**Proximity partners of BioID2-tagged RPA1 in human HEK293 cells compared with cells lacking the bait**

Replication protein A is the main single-stranded DNA-binding complex in human cells. It is a heterotrimer of RPA1, RPA2 and RPA3 and is needed for DNA replication, repair and recombination. Here RPA1 was fused at its N-terminus to the promiscuous biotin ligase BioID2, expressed from a doxycycline-inducible locus in HEK293 cells, and given free biotin for a day, so that proteins near the bait became biotinylated. Biotinylated proteins were captured on streptavidin under denaturing conditions and compared with the same capture from parental cells that carry no BioID2 fusion.

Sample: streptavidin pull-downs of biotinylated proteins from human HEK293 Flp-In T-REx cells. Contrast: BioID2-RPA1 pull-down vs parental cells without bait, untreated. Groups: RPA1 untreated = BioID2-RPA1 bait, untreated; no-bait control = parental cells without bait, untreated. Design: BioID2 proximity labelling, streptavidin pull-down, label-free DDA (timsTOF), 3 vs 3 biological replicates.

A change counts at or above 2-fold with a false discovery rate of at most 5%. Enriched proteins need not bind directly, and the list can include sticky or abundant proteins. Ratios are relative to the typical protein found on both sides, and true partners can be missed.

Of 314 proteins tested, 88 were enriched.

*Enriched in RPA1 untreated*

| gene | fold |
| --- | --- |
| RPA1 | 140× |

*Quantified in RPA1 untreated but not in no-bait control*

| gene name | replicates detected |
| --- | --- |
| NACA | 3/3 |
| DVL2 | 3/3 |
| ATXN2 | 3/3 |
| DVL3 | 3/3 |
| PIGS | 3/3 |
| TXNL1 | 3/3 |
| RBM27 | 3/3 |
| RPL29 | 3/3 |
| TJP2 | 3/3 |
| PLOD2 | 3/3 |
| CSTF2T | 3/3 |
| NSFL1C | 3/3 |
| NCL | 3/3 |
| CTTN | 3/3 |
| RPL34 | 3/3 |
| HDLBP | 3/3 |
| ETAA1 | 3/3 |
| RRAGA/RRAGB | 3/3 |
| RPL7L1 | 3/3 |
| CRNKL1 | 3/3 |
| RPL35A | 3/3 |
| DVL1/DVL1P1 | 3/3 |
| COX6C | 3/3 |
| MRE11 | 3/3 |
| NOC4L | 3/3 |
| DIS3 | 3/3 |
| GTPBP4 | 3/3 |
| CD2AP | 3/3 |
| PCNP | 3/3 |
| UBAP2L | 3/3 |
| BCLAF1 | 3/3 |
| POLA1 | 3/3 |
| ATXN2L | 3/3 |
| MKI67 | 3/3 |
| DDX54 | 3/3 |
| CD2BP2 | 3/3 |
| TTF2 | 3/3 |
| BRIP1 | 3/3 |
| PSPC1 | 3/3 |
| DDX42 | 3/3 |
| PUS7 | 3/3 |
| NUDC | 3/3 |
| SERBP1 | 3/3 |
| WRN | 3/3 |
| SQSTM1 | 3/3 |
| RPL36 | 3/3 |
| SF3B2 | 3/3 |
| RRP12 | 3/3 |
| SRPRA | 3/3 |
| MAP4 | 3/3 |
| FXR1 | 3/3 |
| GTF3C5 | 3/3 |
| OBI1 | 3/3 |
| BLM | 3/3 |
| PDCD5 | 3/3 |
| PRKCA | 3/3 |
| CNN3 | 3/3 |
| USP39 | 3/3 |
| CHMP4B | 3/3 |
| RPL17 | 3/3 |
| NOC3L | 3/3 |
| BTF3 | 3/3 |
| FUS | 3/3 |
| RAB3GAP2 | 3/3 |
| RPF2 | 3/3 |
| CSNK1A1 | 3/3 |
| EIF4G3 | 3/3 |
| EIF2B4 | 3/3 |
| NOL11 | 3/3 |
| MDC1 | 3/3 |
| PALLD | 3/3 |
| WDHD1 | 3/3 |
| TAF9 | 3/3 |
| CFAP20 | 3/3 |
| UTP4 | 3/3 |
| PAK4 | 3/3 |
| PRPF6 | 3/3 |
| THRAP3 | 3/3 |
| NUP214 | 3/3 |
| WASHC5 | 3/3 |
| CSTF3 | 3/3 |
| NBN | 3/3 |
| PRKAA1 | 3/3 |
| POLD3 | 3/3 |
| RBM17 | 3/3 |
| TCOF1 | 3/3 |
| RNASEH2B | 3/3 |

Apart from the bait itself, the most enriched proteins include the Wnt-pathway scaffolds DVL2 and DVL3, the RNA-binding protein ATXN2, and nucleolar and nuclear-pore proteins such as nucleolin, DDX54 and NUP214. Proximity labelling marks neighbours within a short radius, not only direct binding partners. Because the control cells have no biotin ligase at all, some enriched proteins may be labelled by any nuclear BioID2 fusion and not specifically by RPA1.